# Gallus gallus MOGS (Mannosyl-oligosaccharide glucosidase)

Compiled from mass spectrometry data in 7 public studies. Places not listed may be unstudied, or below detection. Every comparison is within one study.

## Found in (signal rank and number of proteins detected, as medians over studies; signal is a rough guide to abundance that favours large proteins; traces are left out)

• liver; rank 700 of 5300 (1 study)
• bursa of Fabricius (Gallus gallus with Reticuloendotheliosis virus); rank 1500 of 5600 (1 study)
• chondrogenic micromass culture; rank 1700 of 5900 (1 study)
• DT40 cells; rank 2600 of 4100 (1 study)
• brain; rank 3200 of 6300 (1 study)
• midbrain; rank 3100 of 5800 (1 study)

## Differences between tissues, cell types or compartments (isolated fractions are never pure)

• Gallus gallus embryo cells; migrasomes (collagen) vs cell body: 2.5x higher (n=3)
• Gallus gallus embryo cells; migrasomes (trypsin) vs cell body: 2x higher (n=2)